Title: RH6 DEAD-box ATP-dependent RNA helicase 6 in Arabidopsis thaliana

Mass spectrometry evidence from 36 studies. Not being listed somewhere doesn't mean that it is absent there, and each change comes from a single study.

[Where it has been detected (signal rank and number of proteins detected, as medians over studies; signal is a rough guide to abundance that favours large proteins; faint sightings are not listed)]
* cell suspension culture | rank 1100 of 4800 (1 study)
* cultured cells | rank 1300 of 4700 (2 studies, 1100 to 1400)
* shoot | rank 1400 of 4400 (5 studies, 1100 to 2400)
* whole plant | rank 1500 of 4600 (5 studies, 1100 to 4000)
* root | rank 1800 of 5700 (6 studies, 1000 to 2700)
* leaf | rank 1500 of 3800 (2 studies, 850 to 2200)
* rosette | rank 1500 of 3800 (3 studies, 880 to 2400)
* seedling | rank 2000 of 4600 (13 studies, middle half 1400 to 2000)
* seedling (Arabidopsis thaliana with Actinacidiphila bryophytorum) | rank 1400 of 2400 (1 study)
* seedling (Arabidopsis thaliana with Actinacidiphila cocklensis) | rank 1500 of 2400 (1 study)
* leaf epidermis | rank 2300 of 3700 (1 study)
* leaf epidermis (Arabidopsis thaliana with Fusarium graminearum) | rank 2300 of 3600 (1 study)
* seed | rank 4200 of 7800 (1 study)

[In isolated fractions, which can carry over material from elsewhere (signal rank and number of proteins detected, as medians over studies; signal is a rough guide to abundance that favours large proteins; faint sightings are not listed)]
* cell suspension culture, soluble fraction | rank 1600 of 6000 (1 study)

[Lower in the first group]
* 72 h white light vs 0 h (etiolated) [whole seedlings of Arabidopsis thaliana Col-0 grown 3 days in the dark]: 1.6-fold (n=3)
* 96 h white light vs 0 h (etiolated) [whole seedlings of Arabidopsis thaliana Col-0 grown 3 days in the dark]: 1.6-fold (n=3)
* carbon starvation vs control with carbon [Arabidopsis thaliana Col-0 plants]: 1.5-fold (n=4)
* nitrogen starvation vs control with nitrogen [Arabidopsis thaliana Col-0 plants]: 2.8-fold (n=4)
* nitrogen starvation vs control with nitrogen, in atg5 knockout [Arabidopsis thaliana plants]: 17-fold (n=4)
* nitrogen starvation vs control with nitrogen, in atg7 knockout [Arabidopsis thaliana plants]: 4.4-fold (n=4)
* nitrogen starvation vs control with nitrogen, in atg8 nine-gene mutant [Arabidopsis thaliana plants]: 2.8-fold (n=4)

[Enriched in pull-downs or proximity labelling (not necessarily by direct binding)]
* K48-linked tetraubiquitin pull-down vs monoubiquitin [pull-downs from leaves of four-week-old Arabidopsis thaliana plants 24 h after inoculation with Pseudomonas syringae pv. maculicola ES4326]: 2.8-fold (n=3)
* M1-linked tetraubiquitin pull-down vs monoubiquitin [pull-downs from leaves of four-week-old Arabidopsis thaliana plants 24 h after inoculation with Pseudomonas syringae pv. maculicola ES4326]: 3.7-fold (n=3)